== Microcystin-LR phosphatase pull-down from rapamycin-treated Saccharomyces cerevisiae versus empty beads ==

Microcystin-LR is a toxin that binds tightly to the catalytic subunits of PP1, PP2A and related serine/threonine phosphatases, so beads carrying it capture these enzymes along with their bound partners. Lysates of yeast grown in rich glucose medium and treated with rapamycin for 30 minutes, which inhibits TORC1, were incubated with these beads or with empty beads as a background control.

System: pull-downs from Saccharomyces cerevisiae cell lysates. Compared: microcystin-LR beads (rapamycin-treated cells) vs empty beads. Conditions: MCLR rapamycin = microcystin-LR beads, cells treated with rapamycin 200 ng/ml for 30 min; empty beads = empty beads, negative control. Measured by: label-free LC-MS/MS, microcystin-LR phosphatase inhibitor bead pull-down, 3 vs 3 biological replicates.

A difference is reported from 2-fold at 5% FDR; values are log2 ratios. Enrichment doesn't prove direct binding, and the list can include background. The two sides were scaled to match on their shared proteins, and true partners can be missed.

Of 1581 proteins tested, 68 were enriched.

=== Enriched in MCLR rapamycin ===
- PPT1 – Serine/threonine-protein phosphatase T: +12.4, 3/3 agree
- SAP185 – SIT4-associating protein SAP185: +11.2, 3/3 agree
- SIT4 – Serine/threonine-protein phosphatase PP1-1: +9.6, 3/3 agree
- PHR1 – Deoxyribodipyrimidine photo-lyase, mitochondrial: +9.0, 3/3 agree
- SAP190 – SIT4-associating protein SAP190: +8.1, 3/3 agree
- SAP155 – SIT4-associating protein SAP155: +7.7, 3/3 agree
- CMP2 – Serine/threonine-protein phosphatase 2B catalytic subunit A2: +7.3, 3/3 agree
- PSY2 – Serine/threonine-protein phosphatase 4 regulatory subunit 3: +7.3, 3/3 agree
- CNA1 – Serine/threonine-protein phosphatase 2B catalytic subunit A1: +6.7, 3/3 agree
- GLC7 – Serine/threonine-protein phosphatase PP1-2: +5.4, 3/3 agree
- YDL073W – UPF0592 protein YDL073W: +5.3, 3/3 agree
- PPH22 – Serine/threonine-protein phosphatase PP2A-2 catalytic subunit: +4.9, 3/3 agree
- FDH1/FDH2 – Formate dehydrogenase 1: +4.6, 3/3 agree
- PPZ1 – Serine/threonine-protein phosphatase PP-Z1: +3.7, 3/3 agree
- CMD1 – Calmodulin: +3.0, 3/3 agree
- TED1 – Protein TED1: +3.0, 3/3 agree
- PEX11 – Peroxisomal membrane protein PMP27: +3.0, 3/3 agree
- RTS3 – Protein phosphatase type 2A regulatory subunit RTS3: +2.8, 3/3 agree
- DDI1 – DNA damage-inducible protein 1: +2.6, 3/3 agree
- PTR2 – Peptide transporter PTR2: +2.4, 3/3 agree
- PTI1 – Protein PTI1: +2.4, 3/3 agree
- TPD3 – Protein phosphatase PP2A regulatory subunit A: +2.4, 3/3 agree
- YGK1 – 5'-deoxynucleotidase YGK1: +2.3, 3/3 agree
- PMT4 – Dolichyl-phosphate-mannose--protein mannosyltransferase 4: +2.3, 3/3 agree
- FIN1 – Filament protein FIN1: +2.3, 3/3 agree
- GAP1 – General amino-acid permease GAP1: +2.1, 3/3 agree
- GUP1 – Membrane-bound O-acyltransferase GUP1: +2.0, 3/3 agree
- ALD6 – Magnesium-activated aldehyde dehydrogenase, cytosolic: +2.0, 3/3 agree
- GSY2 – Glycogen [starch] synthase isoform 2: +2.0, 3/3 agree
- YPT7 – Ypt/Rab-type GTPase YPT7: +2.0, 2/2 agree
- SLT2 – Mitogen-activated protein kinase SLT2/MPK1: +1.8, 3/3 agree
- PHB1 – Prohibitin-1: +1.7, 3/3 agree
- HRR25 – Casein kinase I homolog HRR25: +1.7, 3/3 agree
- REF2 – RNA end formation protein 2: +1.7, 3/3 agree
- PHB2 – Prohibitin-2: +1.7, 3/3 agree
- MIC27 – MICOS complex subunit MIC27: +1.7, 3/3 agree
- TDA9 – Probable transcription factor TDA9: +1.6, 3/3 agree
- RPL11B/RPL11A – Large ribosomal subunit protein uL5B: +1.6, 3/3 agree
- DIP5 – Dicarboxylic amino acid permease: +1.6, 3/3 agree
- CDC55 – Protein phosphatase PP2A regulatory subunit B: +1.5, 3/3 agree
- AGP1 – General amino acid permease AGP1: +1.5, 3/3 agree
- ERG5 – C-22 sterol desaturase ERG5: +1.5, 3/3 agree
- MCY1 – Putative mitochondrial cysteine synthase: +1.5, 3/3 agree
- DLD3 – D-2-hydroxyglutarate--pyruvate transhydrogenase DLD3: +1.5, 3/3 agree
- SWD2 – COMPASS component SWD2: +1.5, 3/3 agree
- ALG11 – GDP-Man:Man(3)GlcNAc(2)-PP-Dol alpha-1,2-mannosyltransferase: +1.4, 3/3 agree
- VPS35 – Vacuolar protein sorting-associated protein 35: +1.4, 3/3 agree
- SAC1 – Phosphatidylinositol-3-phosphatase SAC1: +1.4, 3/3 agree
- FMP40 – Protein adenylyltransferase SelO, mitochondrial: +1.4, 3/3 agree
- RAD3 – General transcription and DNA repair factor IIH helicase subunit XPD/RAD3: +1.4, 3/3 agree
- ELO1 – Fatty acid elongase 1: +1.3, 3/3 agree
- SDS23 – Protein SDS23: +1.3, 3/3 agree
- BUD17 – Putative pyridoxal kinase BUD17: +1.3, 3/3 agree
- PET9 – ADP,ATP carrier protein 2: +1.2, 3/3 agree
- ELO3 – Fatty acid elongase 3: +1.2, 3/3 agree
- CPA1 – Carbamoyl phosphate synthase arginine-specific small chain: +1.2, 3/3 agree
- FAA1 – Long-chain-fatty-acid--CoA ligase 1: +1.2, 3/3 agree
- MHP1 – MAP-homologous protein 1: +1.2, 3/3 agree
- SSA4 – Heat shock protein SSA4: +1.1, 3/3 agree
- APL6 – AP-3 complex subunit beta: +1.1, 3/3 agree
- SOK1 – Protein SOK1: +1.1, 3/3 agree
- SSE2 – Heat shock protein homolog SSE2: +1.1, 3/3 agree
- AAC1 – ADP,ATP carrier protein 1: +1.1, 3/3 agree
- PCF11 – Protein PCF11: +1.1, 3/3 agree
- CAN1 – Arginine permease CAN1: +1.1, 3/3 agree
- GLN1 – Glutamine synthetase: +1.1, 3/3 agree
- PIC2 – Mitochondrial phosphate carrier protein 2: +1.1, 3/3 agree
- DUR1,2 – Urea amidolyase: +1.0, 3/3 agree

Many of the strongest enrichments are phosphatase catalytic subunits, including PPT1, SIT4, calcineurin (CNA1, CMP2), GLC7 and PPH22, together with regulatory partners such as the SIT4-associating proteins SAP185, SAP190 and SAP155 and the PP4 subunit PSY2. The PP2A scaffold TPD3 and calmodulin are enriched more modestly. RTS3, a Sit4 inhibitor, is also recovered. Some enriched proteins without a known phosphatase link, such as the photolyase PHR1, may bind the beads or the toxin directly.